Small ribosomal subunit protein eS27 (Rps27) in Rattus norvegicus

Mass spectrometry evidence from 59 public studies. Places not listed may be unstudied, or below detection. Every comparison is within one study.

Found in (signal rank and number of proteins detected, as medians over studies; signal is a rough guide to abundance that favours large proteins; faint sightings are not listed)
- cultured neuronal cells — #190 of 6300 (1 study)
- C6 cells — #160 of 1300 (1 study)
- submandibular gland — #410 of 4700 (1 study)
- heart primordium — #530 of 7200 (1 study)
- cortical neurons — #370 of 3300 (2 studies, 230 to 510)
- INS-1 cells — #550 of 5000 (1 study)
- spleen — #410 of 2600 (1 study)
- primitive heart tube — #690 of 7100 (1 study)
- bone marrow mesenchymal stromal cells — #720 of 7300 (1 study)
- heart ventricle — #570 of 2100 (1 study)
- hippocampus — #1100 of 8000 (3 studies, 580 to 6500)
- lung — #820 of 3900 (2 studies, 450 to 1200)
- medial prefrontal cortex — #880 of 4500 (1 study)
- cardiac fibroblasts — #710 of 2800 (1 study)
- cardiomyocytes — #760 of 3000 (3 studies, 680 to 930)
- liver — #780 of 2900 (8 studies, middle half 640 to 990)
- skeletal muscle — #730 of 2600 (2 studies, 400 to 1100)
- PC12 cells — #890 of 3600 (3 studies, 620 to 1000)
- trigeminal ganglion — #1100 of 4800 (1 study)
- colon — #680 of 1800 (1 study)
- INS-1E cells — #800 of 2500 (1 study)
- medial amygdala — #1300 of 4500 (1 study)
- ovary — #930 of 2400 (1 study)
- kidney — #1400 of 5100 (5 studies, 500 to 1500)
- testis — #1100 of 3000 (4 studies, 400 to 1500)
- cerebellum molecular layer — #1600 of 5100 (1 study)
- brain — #1300 of 3200 (7 studies, 630 to 1900)
- heart — #1100 of 2100 (7 studies, 460 to 1300)
- frontal cortex — #2000 of 4800 (1 study)
- cerebellar white matter — #2100 of 4900 (1 study)
- neurointermediate lobe of pituitary — #2800 of 7400 (2 studies, 2400 to 3200)
- cardiomyocyte-neuron co-culture — #1600 of 2500 (1 study)
- heart left ventricle — #2000 of 3300 (1 study)
- spinal cord — #2700 of 5500 (4 studies, 760 to 4300)

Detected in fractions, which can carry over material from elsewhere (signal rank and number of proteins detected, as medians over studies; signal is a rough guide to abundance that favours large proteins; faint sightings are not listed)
- brain, synaptic vesicles — #350 of 3200 (1 study)
- liver, microsomes — #870 of 5400 (1 study)
- spermatids, manchette — #490 of 1700 (1 study)
- cultured neuronal cells, culture medium — #650 of 2900 (1 study)

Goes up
- 24 h after oleic acid vs before treatment, in lung tissue of rats: 1.8-fold (n=3)

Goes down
- morphine (10 mg/kg daily, 10 days) vs saline control, in liver microsomal fraction of adult male Wistar rats: 2.1-fold (n=3)

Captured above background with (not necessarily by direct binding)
- AKAP2 immunoprecipitation vs control IgG, in anti-AKAP2 immunoprecipitations from primary rat cardiac fibroblasts: quantified only in AKAP2 IP (n=3)
- PDE3A1-mCherry pull-down vs mCherry alone, in RFP-Trap pull-downs from neonatal rat ventricular myocytes: 2.3-fold (n=3)

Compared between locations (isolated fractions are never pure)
- liver vs brain, in Rattus norvegicus: 2.2-fold higher (n=8, technical repeats)
- testis vs liver, both fresh frozen, in Rattus norvegicus: 1.8-fold lower (n=4)